## Negative-mode metabolites in lung of sedentary adult female F344 rats

Lungs were collected from adult female Fischer 344 rats that served as sedentary controls in an endurance-training study. For eight weeks they were placed on a stationary treadmill on the same schedule as the trained animals. Tissue extracts were profiled by reversed-phase liquid chromatography and mass spectrometry in negative ion mode, which favours acidic metabolites such as free fatty acids, organic acids and bile acids.

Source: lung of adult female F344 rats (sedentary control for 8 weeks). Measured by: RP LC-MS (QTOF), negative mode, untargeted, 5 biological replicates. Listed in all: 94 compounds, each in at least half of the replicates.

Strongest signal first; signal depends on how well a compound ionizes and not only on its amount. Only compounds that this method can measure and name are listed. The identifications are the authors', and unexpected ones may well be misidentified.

- AMP
- FA 20:4
- Taurine
- Taurocholic acid
- FA 18:1
- DHA
- FA 22:4
- FA 18:2
- Citric acid
- FA 16:0
- Uric acid
- FA 18:0
- Tryptophan
- FA 16:1
- Lactic acid
- FA 20:3
- Taurohyocholic acid
- FA 22:5
- Glycocholic acid
- Glycohyocholic acid
- Phenylalanine
- Tyrosine
- FA 18:3
- FA 20:1
- Sphingosine 1-phosphate
- EPA
- Glutamic acid
- Malic acid
- FA 20:2
- Taurodeoxycholic acid
- FA 14:0
- Glutamine
- beta-Muricholic acid
- Cholic acid
- Succinic acid
- Aspartic acid
- FA 16:0;O
- 3-Hydroxybutyric acid
- Taurochenodeoxycholic acid
- FA 22:3
- FA 17:0
- FA 24:1
- 4-Methyl-2-oxopentanoic acid
- omega-Muricholic acid
- alpha-Muricholic acid
- Hippuric acid
- 2-Hydroxybutyric acid
- FA 17:1;O2
- 3-Methyl-2-oxopentanoic acid
- FA 20:0
- Deoxycholic acid
- FA 14:1
- Uridine
- gamma-Glutamylleucine
- FA 19:1
- cis-Aconitic acid
- Ursodeoxycholic acid
- FA 14:2
- Histidine
- Glycochenodeoxycholic acid
- Hydroxyphenyllactic acid
- FA 18:4
- FA 14:0;O
- Xanthosine
- FA 24:0
- N-Acetylleucine
- Tauroursodeoxycholic acid
- Taurohyodeoxycholic acid
- Serine
- FA 22:0
- Indoleacrylic acid
- Glycoursodeoxycholic acid
- Glycohyodeoxycholic acid
- FA 12:0;O
- Tauro-alpha-muricholic acid or Tauro-beta-muricholic acid
- Tauromuricholic acid
- Tauro-alpha-muricholic acid
- 3,4-Dihydroxybenzoic acid
- N-Methylaspartic acid
- 3-Hydroxybenzoic acid
- Hyodeoxycholic acid
- Glycodeoxycholic acid
- Glycolithocholic acid
- gamma-Glutamylisoleucine
- N-Acetylphenylalanine
- Indolelactic acid
- Hydroxyindoleacetic acid
- Deoxycytidine
- Phenylacetic acid
- FA 12:1
- FA 8:0;O
- Kynurenic acid
- Glutaric acid
- Phenyllactic acid

AMP, free arachidonic acid, taurine and taurocholic acid lead the list, with oleic acid, DHA and adrenic acid (FA 22:4) close behind, reflecting the lung's pool of polyunsaturated fatty acids available for eicosanoid and surfactant metabolism. The many conjugated and muricholate-type bile acids most likely come from blood retained in this highly perfused tissue rather than from lung metabolism itself. Free fatty acid levels can rise after death and during handling, so their ranking partly reflects sample processing.